Pseudomonas putida ccoO-1 Cytochrome c oxidase, cbb3-type, subunit II

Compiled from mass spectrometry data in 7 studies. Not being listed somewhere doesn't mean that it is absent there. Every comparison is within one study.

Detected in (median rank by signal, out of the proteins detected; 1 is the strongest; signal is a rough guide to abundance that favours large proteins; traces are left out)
* cultured cells  no. 540 of 1800 (7 studies, 230 to 1000)

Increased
* Pseudomonas putida KT2440 wild-type strain cultures; glucose with acetate vs glucose alone: 1.7x (n=3)
* cells of engineered Pseudomonas putida KT2440 strains; evolved strain LSM1 vs parental strain JE3692, both in glucose minimal medium: 7x (n=4)
* cells of engineered Pseudomonas putida KT2440 strains; evolved strain LSM1 vs parental strain JE3692, both in high sugar mixture medium: 1.5x (n=4)
* Pseudomonas putida KT2440 isoprenol-producing CRISPRi strains; CRISPRi of PP_0812, PP_4189 vs control strain: 5.4x (n=3)
* Pseudomonas putida KT2440 isoprenol-producing CRISPRi strains; CRISPRi of PP_0813, PP_0814, PP_1769 vs control strain: 5.2x (n=3)
* Pseudomonas putida KT2440 isoprenol-producing CRISPRi strains; CRISPRi of PP_0813, PP_0814 vs control strain: 4.4x (n=3)

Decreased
* Pseudomonas putida KT2440 engineered strain 2595; 24 h vs 8 h in deepwell plates: 1.6x (n=3)
* Pseudomonas putida KT2440 engineered strain 2595; 48 h vs 8 h in deepwell plates: 1.7x (n=3)
* Pseudomonas putida KT2440 engineered strain 2595; 24 h vs 8 h in tubes: 1.5x (n=3)
* Pseudomonas putida KT2440 engineered strain 2595; 48 h vs 8 h in tubes: 2.4x (n=3)